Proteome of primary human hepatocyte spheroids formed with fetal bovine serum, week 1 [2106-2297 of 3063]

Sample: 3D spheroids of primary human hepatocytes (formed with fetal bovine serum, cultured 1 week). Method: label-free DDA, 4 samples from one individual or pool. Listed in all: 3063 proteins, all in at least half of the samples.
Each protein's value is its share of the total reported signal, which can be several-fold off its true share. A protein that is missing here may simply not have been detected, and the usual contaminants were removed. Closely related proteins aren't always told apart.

2106. CCDC51 [38 ppm]
2107. FN3KRP [38 ppm]
2108. ANGPTL4 [38 ppm]
2109. DGLUCY [38 ppm]
2110. C4A [38 ppm]
2111. NAAA [38 ppm]
2112. STAT5B/STAT5A [38 ppm]
2113. DERA [38 ppm]
2114. GTPBP4 [38 ppm]
2115. PFDN2 [38 ppm]
2116. UBA6 [38 ppm]
2117. VAC14 [38 ppm]
2118. UCHL5 [38 ppm]
2119. GBP2 [37 ppm]
2120. DHRSX [37 ppm]
2121. TMEM135 [37 ppm]
2122. LUC7L2 [37 ppm]
2123. PTBP3 [37 ppm]
2124. DNAJC25 [37 ppm]
2125. RMND1 [37 ppm]
2126. UBXN4 [37 ppm]
2127. GNA11 [37 ppm]
2128. TMLHE [37 ppm]
2129. PCYT1A [37 ppm]
2130. COMMD3 [37 ppm]
2131. ACBD3 [37 ppm]
2132. LARP4 [37 ppm]
2133. CXADR [37 ppm]
2134. LSM2 [37 ppm]
2135. LMO7 [37 ppm]
2136. CDC42BPB [37 ppm]
2137. ITGA6 [37 ppm]
2138. GALK2 [37 ppm]
2139. CFH [36 ppm]
2140. ABHD16A [36 ppm]
2141. GGCT [36 ppm]
2142. PHYKPL [36 ppm]
2143. AKAP9 [36 ppm]
2144. TSPO [36 ppm]
2145. MRPS24 [36 ppm]
2146. SIRT3 [36 ppm]
2147. GMPR2 [36 ppm]
2148. HGS [36 ppm]
2149. PDCD10 [36 ppm]
2150. POFUT1 [36 ppm]
2151. ESYT2 [36 ppm]
2152. GCAT [36 ppm]
2153. P4HA1 [36 ppm]
2154. TSTD1 [36 ppm]
2155. MRPL14 [36 ppm]
2156. BAG6 [36 ppm]
2157. HPCAL1/HPCA [36 ppm]
2158. CDS2 [36 ppm]
2159. ATXN10 [36 ppm]
2160. DYSF [36 ppm]
2161. SDC1 [36 ppm]
2162. NDUFAF7 [36 ppm]
2163. TRIM56 [36 ppm]
2164. DMD [36 ppm]
2165. SRRT [36 ppm]
2166. LAMTOR5 [36 ppm]
2167. USP7 [36 ppm]
2168. DRG1 [36 ppm]
2169. LARP1 [36 ppm]
2170. SYMPK [36 ppm]
2171. MGMT [35 ppm]
2172. MRPS18B [35 ppm]
2173. TOP1 [35 ppm]
2174. TP53RK [35 ppm]
2175. CAP2 [35 ppm]
2176. RWDD1 [35 ppm]
2177. ABCF1 [35 ppm]
2178. OCLN [35 ppm]
2179. TPR [35 ppm]
2180. PLA2G12B [35 ppm]
2181. LAMTOR3 [35 ppm]
2182. RBM4/RBM4B [35 ppm]
2183. RDH13 [35 ppm]
2184. PROC [35 ppm]
2185. CLDN1 [35 ppm]
2186. GPS1 [35 ppm]
2187. F9 [35 ppm]
2188. SNX4 [35 ppm]
2189. FKBP8 [35 ppm]
2190. SIRT5 [35 ppm]
2191. TMEM214 [35 ppm]
2192. IAH1 [35 ppm]
2193. VPS35L [35 ppm]
2194. VKORC1L1 [35 ppm]
2195. RPA1 [35 ppm]
2196. ABHD6 [35 ppm]
2197. RPA2 [35 ppm]
2198. BCCIP [35 ppm]
2199. MRPL49 [35 ppm]
2200. COL6A1 [34 ppm]
2201. TES [34 ppm]
2202. ALDH16A1 [34 ppm]
2203. ACYP2 [34 ppm]
2204. ASMTL [34 ppm]
2205. PSPC1 [34 ppm]
2206. TNKS1BP1 [34 ppm]
2207. CCDC25 [34 ppm]
2208. TLCD4 [34 ppm]
2209. RNF213 [34 ppm]
2210. NHERF2 [34 ppm]
2211. SNX5 [34 ppm]
2212. COPS4 [34 ppm]
2213. ASCC3 [34 ppm]
2214. RAD50 [34 ppm]
2215. LSM6 [34 ppm]
2216. RAB35 [34 ppm]
2217. CUL1 [34 ppm]
2218. NUP210 [34 ppm]
2219. NUP88 [34 ppm]
2220. ABCB11 [34 ppm]
2221. LANCL2 [34 ppm]
2222. TRMT112 [34 ppm]
2223. AIFM2 [34 ppm]
2224. SAT2 [34 ppm]
2225. MRPS10 [34 ppm]
2226. RDH14 [33 ppm]
2227. IRGQ [33 ppm]
2228. CYP4V2 [33 ppm]
2229. PLAA [33 ppm]
2230. CTSS [33 ppm]
2231. CUL4B [33 ppm]
2232. ERAP1 [33 ppm]
2233. SPATS2L [33 ppm]
2234. PAM16 [33 ppm]
2235. HDDC3 [33 ppm]
2236. GMPS [33 ppm]
2237. GRB14 [33 ppm]
2238. LGALS3 [33 ppm]
2239. BCO2 [33 ppm]
2240. TBC1D15 [33 ppm]
2241. NUP62 [33 ppm]
2242. PACSIN3 [33 ppm]
2243. CTNNAL1 [33 ppm]
2244. ITPA [33 ppm]
2245. HS1BP3 [33 ppm]
2246. GBF1 [33 ppm]
2247. TM7SF2 [33 ppm]
2248. NOLC1 [33 ppm]
2249. IDH3G [33 ppm]
2250. PPM1A [33 ppm]
2251. STK26/STK25 [33 ppm]
2252. ACAD8 [32 ppm]
2253. SKIC2 [32 ppm]
2254. QRSL1 [32 ppm]
2255. PLOD3 [32 ppm]
2256. FAM210A [32 ppm]
2257. PRPS2 [32 ppm]
2258. G3BP2 [32 ppm]
2259. SRD5A2 [32 ppm]
2260. ADAR [32 ppm]
2261. WDR77 [32 ppm]
2262. MIA2 [32 ppm]
2263. GOSR1 [32 ppm]
2264. NMD3 [32 ppm]
2265. C1R [32 ppm]
2266. PHKB [32 ppm]
2267. EPN1 [32 ppm]
2268. PEX3 [32 ppm]
2269. MRPS31 [32 ppm]
2270. ATP6V0A1 [32 ppm]
2271. MYO1D [32 ppm]
2272. ITGB5 [32 ppm]
2273. TFR2 [32 ppm]
2274. CIAO1 [32 ppm]
2275. ASCC2 [32 ppm]
2276. IQGAP1 [32 ppm]
2277. STUB1 [32 ppm]
2278. NARS2 [32 ppm]
2279. TNPO2 [32 ppm]
2280. HPX [32 ppm]
2281. DYNLRB1 [32 ppm]
2282. MYO1E [32 ppm]
2283. NDUFB5 [32 ppm]
2284. SNRNP70 [32 ppm]
2285. DDAH2 [32 ppm]
2286. MRPL50 [32 ppm]
2287. DDX42 [32 ppm]
2288. CLMN [32 ppm]
2289. TK2 [31 ppm]
2290. BCL2L1 [31 ppm]
2291. CAVIN1 [31 ppm]
2292. NIF3L1 [31 ppm]
2293. FNTA [31 ppm]
2294. ADPRS [31 ppm]
2295. TAF15 [31 ppm]
2296. PITPNA [31 ppm]
2297. CSK [31 ppm]